## CDC37L1 Hsp90 co-chaperone Cdc37-like 1 in Homo sapiens

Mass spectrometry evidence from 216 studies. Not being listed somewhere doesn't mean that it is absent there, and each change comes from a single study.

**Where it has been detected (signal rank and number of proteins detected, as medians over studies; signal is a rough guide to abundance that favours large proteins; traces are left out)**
- endothelial colony forming cells | no. 1500 of 8300 (1 study)
- 2-cell embryo | no. 1800 of 6100 (1 study)
- germinal vesicle oocytes | no. 1900 of 6000 (1 study)
- blastocyst | no. 2200 of 5800 (1 study)
- liver spheroids | no. 2300 of 5900 (1 study)
- urothelial cells (Homo sapiens with BK polyomavirus) | no. 2600 of 7500 (1 study)
- urothelial cells | no. 2600 of 7500 (1 study)
- renal proximal tubular epithelial cells | no. 2900 of 7500 (1 study)
- Ramos cells | no. 2800 of 6800 (1 study)
- UT-7 cells | no. 2600 of 5900 (1 study)
- DAOY cells | no. 2600 of 5900 (2 studies, 2200 to 3100)
- cardiac organoids | no. 2800 of 6600 (1 study)
- renal proximal tubular epithelial cells (Homo sapiens with BK polyomavirus) | no. 3000 of 7500 (1 study)
- kidney tubular epithelial cells | no. 3400 of 9200 (1 study)
- NB1 cells | no. 3000 of 6700 (1 study)
- A549-hACE2 cells (Homo sapiens with Severe acute respiratory syndrome coronavirus 2) | no. 3100 of 6700 (1 study)
- skeletal muscle fibers | no. 2100 of 3200 (1 study)
- A549-hACE2 cells | no. 3100 of 6700 (1 study)
- LNCaP AI cells | no. 3200 of 6700 (1 study)
- induced pluripotent stem cells | no. 3400 of 7900 (7 studies, 3200 to 5300)
- U937 cells | no. 3400 of 7300 (1 study)
- prefrontal cortex | no. 3600 of 8500 (1 study)
- left ventricle | no. 3100 of 6200 (3 studies, 2800 to 4100)
- A-498 cells | no. 3400 of 7400 (1 study)
- OV81.2 cells | no. 3500 of 7200 (1 study)
- A549 cells | no. 3600 of 7500 (11 studies, middle half 3500 to 4300)
- JJN-3 cells | no. 3800 of 8400 (1 study)
- RKO cells | no. 3500 of 7100 (4 studies, 2100 to 4800)
- SK-MEL-28 cells | no. 4300 of 11000 (1 study)
- 1321N1 cells | no. 4300 of 11000 (1 study)
- head and neck squamous cell carcinoma tumor | no. 4000 of 9200 (1 study)
- pancreatic islets | no. 2800 of 4700 (1 study)
- bronchial epithelial cells | no. 3100 of 5500 (1 study)
- HepG2 cells | no. 3400 of 6700 (4 studies, 3300 to 4400)
- HCT116 cells | no. 3500 of 7000 (14 studies, middle half 3100 to 4000)
- ovarian clear cell carcinoma cells | no. 3300 of 6100 (1 study)
- sperm | no. 3500 of 6800 (2 studies, 2200 to 4700)
- MDA-MB-468 cells | no. 4400 of 11000 (1 study)
- HMy2.C1R cells | no. 3800 of 7700 (1 study)
- iPSC-derived retinal pigment epithelium | no. 3700 of 7600 (1 study)
- colorectal cancer organoids | no. 3400 of 6200 (1 study)
- mammary xenograft tumor (Homo sapiens with Mus musculus) | no. 3900 of 8100 (1 study)
- cortical organoids | no. 3100 of 4900 (1 study)
- A375 cells | no. 3800 of 7400 (4 studies, 3000 to 4700)
- 22Rv1 cells | no. 3500 of 6100 (2 studies, 3300 to 3700)
- iPSC-derived cardiomyocytes | no. 4200 of 8600 (2 studies, 1600 to 6700)
- colon cancer cells | no. 3500 of 6100 (1 study)
- hTERT RPE-1 cells | no. 3800 of 7100 (1 study)
- MM.1S cells | no. 3900 of 7600 (2 studies, 3400 to 4500)
- ARPE-19 cells | no. 4100 of 8300 (1 study)
- GSC456 glioblastoma stem cells | no. 3800 of 7000 (1 study)
- iPSC-derived neural cells | no. 4100 of 8300 (1 study)
- OCI-Ly1 cells | no. 4000 of 7900 (1 study)
- MCF10A cells | no. 4100 of 8300 (2 studies, 2600 to 5600)
- lymphoma cell lines | no. 4300 of 9100 (1 study)
- HEL cells | no. 3400 of 5500 (1 study)
- SUM159PT cells | no. 3900 of 7200 (1 study)
- Ewing sarcoma cells | no. 3900 of 7300 (1 study)
- BT-549 cells | no. 3900 of 7200 (2 studies, 3900 to 4000)
- induced neurons | no. 4000 of 7600 (3 studies, 3700 to 4800)
- A549-ACE2 cells (Homo sapiens with Severe acute respiratory syndrome coronavirus 2) | no. 3700 of 6300 (1 study)
- OVCAR-8 cells | no. 3800 of 6600 (1 study)
- bronchial epithelial cells (Homo sapiens with Severe acute respiratory syndrome-related coronavirus) | no. 3500 of 5400 (1 study)
- mesangial cells | no. 3900 of 6800 (1 study)
- hippocampus | no. 3300 of 4800 (1 study)
- HEL92.1.7 cells | no. 3700 of 5800 (1 study)
- cerebral organoids | no. 4200 of 7700 (2 studies, 3200 to 5200)
- A431 cells | no. 4300 of 7900 (1 study)
- MCF7 cells | no. 4300 of 7800 (7 studies, 3200 to 5500)
- dermal fibroblasts | no. 3700 of 5900 (3 studies, 3000 to 4000)
- HFFF-TERT fibroblasts (Homo sapiens with Human betaherpesvirus 5) | no. 4300 of 7800 (1 study)
- glioma stem cells | no. 4500 of 8500 (2 studies, 4400 to 4600)
- kidney tubulointerstitium | no. 4000 of 6800 (1 study)
- iPSC-derived astrocytes (Homo sapiens with JC polyomavirus) | no. 4200 of 7600 (1 study)
- LM3 cells | no. 3500 of 5300 (1 study)
- MCF7 and T47D cells | no. 4200 of 7400 (1 study)
- SK-MEL-2 cells | no. 4400 of 8000 (1 study)
- right atrium | no. 3600 of 5200 (2 studies, 3400 to 3700)
- retinal pigment epithelium | no. 4100 of 7100 (1 study)
- T47D cells | no. 3900 of 6400 (2 studies, 3400 to 4400)
- LS1034 cells | no. 4400 of 7900 (1 study)
- NALM-6 cells | no. 4500 of 8100 (1 study)
- KM12SM cells | no. 4100 of 6700 (1 study)
- mesenchymal stem cells | no. 4300 of 7500 (1 study)
- SH-SY5Y cells | no. 4800 of 9000 (6 studies, 3500 to 5900)
- U2OS cells | no. 4300 of 7300 (4 studies, 3500 to 5400)
- left atrium | no. 3700 of 5300 (1 study)
- NCI-H929 cells | no. 4600 of 8500 (1 study)
- BE(2)-C cells | no. 4300 of 7400 (1 study)
- THP-1 cells | no. 4000 of 6200 (2 studies, 3800 to 4200)
- articular chondrocytes | no. 4300 of 7200 (1 study)
- A549-ACE2 cells | no. 4000 of 6300 (1 study)
- testis | no. 3800 of 5700 (1 study)
- lung | no. 5000 of 9800 (2 studies)
- peripheral blood mononuclear cells | no. 4200 of 6600 (1 study)
- iPSC-derived midbrain dopaminergic neurons | no. 4200 of 6800 (2 studies, 4000 to 4400)
- Ewing sarcoma xenograft tumors (Homo sapiens with Mus musculus) | no. 3800 of 5600 (1 study)
- iPSC-derived myoblasts | no. 3900 of 5700 (1 study)
- foreskin fibroblasts | no. 4400 of 7200 (1 study)
- hESC-derived organoids | no. 4400 of 7200 (1 study)
- cholangiocytes | no. 4500 of 7500 (1 study)
- myocardium | no. 4100 of 6000 (1 study)
- liver | no. 4500 of 7500 (2 studies, 4100 to 5000)
- VCaP cells | no. 4400 of 7100 (1 study)
- 1BR3-hTERT cells | no. 4500 of 7400 (1 study)
- embryoid bodies | no. 4500 of 7200 (1 study)
- GP2d cells | no. 4200 of 6200 (1 study)
- U-87 MG cells | no. 4500 of 7400 (1 study)
- NB4 cells | no. 4100 of 6000 (1 study)
- K562 cells | no. 4600 of 7600 (6 studies, 1900 to 5100)
- midbrain organoids | no. 4200 of 6300 (1 study)
- PC-3 cells | no. 4600 of 7500 (4 studies, 3800 to 5100)
- WM239A cells | no. 4500 of 7100 (1 study)
- Mast97 cells | no. 5000 of 8700 (1 study)
- Jurkat cells | no. 4500 of 6800 (7 studies, 3000 to 5100)
- HEK293T cells | no. 4600 of 7000 (1 study)
- BLM cells | no. 4800 of 7700 (1 study)
- prostate cancer cells | no. 5400 of 9600 (1 study)
- Huh7 cells | no. 5000 of 8200 (5 studies, 1900 to 5600)
- SW620 cells | no. 4900 of 7900 (1 study)
- patient-derived tumoroids | no. 4500 of 6600 (1 study)
- LS180 cells | no. 5800 of 11000 (1 study)
- NCI-H2030 cells | no. 5000 of 7900 (1 study)
- LNCaP cells | no. 4600 of 6700 (3 studies, 3000 to 4600)
- Calu-3 cells (Homo sapiens with Severe acute respiratory syndrome coronavirus 2) | no. 4900 of 7500 (2 studies, 4500 to 5300)
- HEK293 cells | no. 4900 of 7400 (4 studies, 2200 to 5700)
- MAST109 cells | no. 5300 of 8700 (1 study)
- K029A cells | no. 4600 of 6600 (1 study)
- HAP1 cells | no. 5200 of 8500 (2 studies, 4500 to 6000)
- OVCAR-3 cells | no. 5300 of 8700 (2 studies, 4500 to 6000)
- MIA PaCa-2 cells | no. 5300 of 8600 (1 study)
- SK-MEL-147 cells | no. 5100 of 8000 (1 study)
- MEL202 R625G-DEG cells | no. 5100 of 7900 (1 study)
- LM2 cells | no. 4900 of 7400 (1 study)
- SW480 cells | no. 5100 of 7900 (3 studies, 3200 to 5400)
- MFM223 and MDA-MB-231 cells | no. 4800 of 6900 (1 study)
- ovarian tumor | no. 5500 of 8900 (1 study)
- HT-1080 cells | no. 5500 of 8900 (1 study)
- embryonic stem cells | no. 5500 of 9000 (3 studies, 4500 to 5900)
- HT-29 cells | no. 5600 of 9100 (3 studies, 4700 to 6400)
- OPM-2 cells | no. 5300 of 8100 (1 study)
- SNU-C5 cells (Homo sapiens with Escherichia coli) | no. 5600 of 9100 (1 study)
- SNU-C5 cells | no. 5200 of 8000 (1 study)
- LPS141 cells | no. 5300 of 8200 (1 study)
- LP-1 cells | no. 5300 of 8100 (1 study)
- KCNR cells | no. 5500 of 8700 (1 study)
- iPSC-derived dopaminergic neurons | no. 5600 of 8800 (1 study)
- RC-K8 cells | no. 5400 of 7800 (1 study)
- HaCaT cells | no. 5600 of 8400 (1 study)
- SW1463 cells | no. 5800 of 8600 (1 study)
- lentoid bodies | no. 6100 of 8700 (1 study)
- colorectal tumor | no. 6600 of 10000 (1 study)

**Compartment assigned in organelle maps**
- cytosol | U2OS cells, HEK293 cells, SGBS adipocytes, SGBS preadipocytes

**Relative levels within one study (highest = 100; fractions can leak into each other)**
- HCC1954 cells 100, HCC70 cells 54, BT-549 cells 46, HCC1937 cells 45, down to SK-BR-3 cells 34
- HCC38 cells 100, MDA-MB-157 cells 70, SUM149PT cells 59, T47D cells 58, down to CAL-51 cells 45
- HCC2157 cells 100, BT-549 cells 63, HCC1599 cells 62, HCC1937 cells 58, down to MDA-MB-231 cells 36
- induced pluripotent stem cells 100, foreskin fibroblasts 61, embryoid bodies 55
- RKO cells 100, induced pluripotent stem cells 32, HT-29 cells 22
- UT-7 cells 100, HEL92.1.7 cells 43, NB4 cells 32, EOL-1 cells 22, down to OCI-AML5 cells 5
- fractions of neural stem cells: whole 100, cytosol 86, nucleus 40

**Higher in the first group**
- CR-1-31-B (10 nM, 36 h) vs DMSO, in human A375 melanoma cells: 1.5× (n=4)
- CR-1-31-B (10 nM, 36 h) vs DMSO, in BRAF-inhibitor-resistant human A375R melanoma cells selected with PLX4032: 1.5× (n=4)
- NS1 G184R vs NS1 G184 virus (dsRNA-binding mutant, F103/M106 background), in human A549 cells: quantified only in dsRBD mutant FM G184R (n=6)
- EBV infection (2 days) vs uninfected, in primary B cells isolated from human peripheral blood and cultured: 1.3× (n=3)
- doxycycline-induced EWSR1-ERG knockdown vs untreated, in human CHLA-25 Ewing sarcoma cells with doxycycline-inducible EWSR1-ERG shRNA: 1.5× (n=3)
- FBL knockdown vs scrambled control, 48 h, in cultured human cells: 1.5× (n=3)
- FBL knockdown vs scrambled control, 96 h, in cultured human cells: 1.7× (n=3)
- orthochromatic stage vs polychromatophilic stage, in FACS-sorted erythroid cells from in vitro differentiation of human CD34+ hematopoietic stem and progenitor cells: 1.9× (n=4)
- doxycycline-induced EWSR1-ERG knockdown vs untreated, in human EW-3 Ewing sarcoma cells with doxycycline-inducible EWSR1-ERG shRNA: 1.7× (n=3)
- testosterone, follistatin and myokine cocktail combined vs untreated, in human embryonic stem cell-derived skeletal muscle myotubes (GENEA016 line) differentiated in culture: 1.8× (n=3)
- follistatin vs untreated, in human embryonic stem cell-derived skeletal muscle myotubes (GENEA016 line) differentiated in culture: 1.5× (n=3)
- day 7 of neuronal induction vs undifferentiated iPSCs, in human iPSC-derived cells carrying doxycycline-inducible NGN2, cultured feeder-free: 1.6× (n=3)
- chronic BRAF-inhibitor resistant vs parental, both DMSO-treated, in human K029A melanoma cells: 2.5× (n=3)
- differentiation day 2 (48 h) vs proliferating myoblasts (day -1), in immortalized human KM155C25 skeletal muscle satellite cells: 1.4× (n=3)
- differentiation day 3 (72 h) vs proliferating myoblasts (day -1), in immortalized human KM155C25 skeletal muscle satellite cells: 1.9× (n=3)
- differentiation day 4 (96 h) vs proliferating myoblasts (day -1), in immortalized human KM155C25 skeletal muscle satellite cells: 2.2× (n=3)
- LNCaP prostate cancer cells vs benign RWPE-1 cells, both in MEM, in human LNCaP prostate cancer cells vs human RWPE-1 benign prostate epithelial cells: 2× (n=3)
- STARD7 shRNA knockdown vs control shRNA, in human MCF7 breast cancer cells: 1.6× (n=3)
- hydroxychloroquine vs water control, in human MIA PaCa-2 pancreatic cancer cells: quantified only in HCQ (n=3)
- IGF1 supplementation vs none, day 10 of differentiation, in primary human myotubes differentiated in culture from skeletal muscle myoblasts in serum-free medium: 1.7× (n=4)
- day 10 vs day 1 of differentiation, without IGF1, in primary human myotubes differentiated in culture from skeletal muscle myoblasts in serum-free medium: 1.5× (n=4)
- day 10 vs day 1 of differentiation, with IGF1, in primary human myotubes differentiated in culture from skeletal muscle myoblasts in serum-free medium: 2.3× (n=4)
- SETDB1 knockdown vs control siRNA, both with TGFb1, in conditioned medium of immortalized Duchenne muscular dystrophy human myotubes: quantified only in siSETDB1 + TGFb (n=3)
- JWJ-01-306 (5 days) vs DMSO, in human pancreatic ductal adenocarcinoma cells: 1.6× (n=3)
- differentiation for 10 days vs undifferentiated, wild type, in human SH-SY5Y neuroblastoma cells: 1.8× (n=3)
- 500 nM decitabine vs untreated, in human SKOV3-IP1 ovarian cancer cells: quantified only in decitabine (n=3)
- reconditioning with whole blood vs decellularized, in tissue-engineered human veins: 1.4× (n=15)

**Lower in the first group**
- SARS-CoV-2 infection vs mock, both vehicle-treated, in primary normal human bronchial epithelial cells (NHBE) grown in culture: 1.9× (n=6)
- embryoid bodies vs iPSCs, in embryoid bodies differentiated from human hi12 iPSCs vs human hi12 induced pluripotent stem cells: 1.9× (n=3)
- embryoid body differentiation vs undifferentiated stem cells, in embryoid bodies differentiated from human H9 embryonic stem cells vs human H9 embryonic stem cells: 1.3× (n=3)
- embryoid body differentiation vs undifferentiated stem cells, in embryoid bodies differentiated from human HS980 embryonic stem cells vs human HS980 embryonic stem cells: 1.5× (n=3)
- IFNγ vs untreated, in human HAP1 wild-type cells: 1.6× (n=3)
- day 2 vs day 0 of neuronal differentiation, in H9 human embryonic stem cells differentiating into induced neurons by NGN2 induction: 1.6× (n=2)
- day 4 vs day 0 of neuronal differentiation, in H9 human embryonic stem cells differentiating into induced neurons by NGN2 induction: 1.8× (n=2)
- day 6 vs day 0 of neuronal differentiation, in H9 human embryonic stem cells differentiating into induced neurons by NGN2 induction: 2.3× (n=2)
- day 8 vs day 0 of neuronal differentiation, in H9 human embryonic stem cells differentiating into induced neurons by NGN2 induction: 2× (n=2); this study has 2 more such comparisons
- day 60 vs day 5 of maturation, cTnC D65A mutant, in human iPSC-derived cardiomyocytes: 3.8× (n=3)
- day 7 of differentiation vs day 0 iPSCs, in human Ff-I01 iPSCs differentiated into hepatocyte-like cells in 2D culture: 2.2× (n=3)
- day 9 of differentiation vs day 0 iPSCs, in human Ff-I01 iPSCs differentiated into hepatocyte-like cells in 2D culture: 1.7× (n=3)
- day 11 of differentiation vs day 0 iPSCs, in human Ff-I01 iPSCs differentiated into hepatocyte-like cells in 2D culture: 1.8× (n=3)
- day 13 of differentiation vs day 0 iPSCs, in human Ff-I01 iPSCs differentiated into hepatocyte-like cells in 2D culture: 1.5× (n=3)
- temozolomide for 6 days vs untreated, in human U251 glioblastoma cells under continuous temozolomide treatment: 1.6× (n=5)

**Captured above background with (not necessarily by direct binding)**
- RAF1 K375M-TurboID vs GFP-TurboID, both amino acid starved for 30 min, in streptavidin pull-downs of biotinylated proteins from human cells with doxycycline-inducible TurboID fusions: 2.3× (n=3)
- RAF1 catalytic domain-TurboID vs GFP-TurboID, both serum starved for 20 h, in streptavidin pull-downs of biotinylated proteins from human cells with doxycycline-inducible TurboID fusions: quantified only in CAT serum starved (n=3)
- RAF1 catalytic domain-TurboID vs GFP-TurboID, both amino acid starved for 30 min, in streptavidin pull-downs of biotinylated proteins from human cells with doxycycline-inducible TurboID fusions: 3.7× (n=3)
- HA-miniTurboID-DPP9 S730A pull-down vs cells without bait, both with thapsigargin, in streptavidin pull-downs of biotinylated proteins from human HEK293 DPP9 knockout Flp-In T-REx cells: quantified only in mTB-DPP9 S730A bait (n=2)
- FLAG-USP19 pull-down vs FLAG-MXRA8 pull-down, in anti-FLAG pull-downs from human HEK293T cells: quantified only in USP19 bait (n=4)

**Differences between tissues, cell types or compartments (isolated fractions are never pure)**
- nucleus vs cytosol, resting cells, in Homo sapiens CD4+ T cells: 3.2× lower (n=3)
- membrane/organelle fraction vs cytosol, resting cells, in Homo sapiens CD4+ T cells: 2.9× lower (n=3)
- fibroblasts vs iPSCs, in Homo sapiens: 1.6× lower (n=3)
- foreskin fibroblasts vs HS980 embryonic stem cells, in Homo sapiens: 1.4× lower (n=3)
- nucleus vs whole cell input, in human neural stem cells: 2.4× lower (n=4)
- nucleus vs cytosol, in human neural stem cells: 2.1× lower (n=4)
- RKO cells vs iPSCs, in Homo sapiens: 3× higher (n=3)

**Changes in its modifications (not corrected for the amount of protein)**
- S32 phosphorylation (Q7L3B6): MRTX1257 (24 h) vs DMSO, in human NCI-H358 lung cancer cells: 1.3× lower (n=4)
- S32 phosphorylation (Q7L3B6): DYRK1A(WT)-SFB overexpression vs parental, in human RPE-1 retinal pigment epithelial cells: 1.4× higher (n=4)
- S86 phosphorylation (Q7L3B6): 10% serum (10 min) vs untreated, in human DLD-1 cells: 10× higher (n=4)
- S88 phosphorylation (Q7L3B6): 10% serum (10 min) vs untreated, in human BT-474 cells: 2.4× lower (n=4)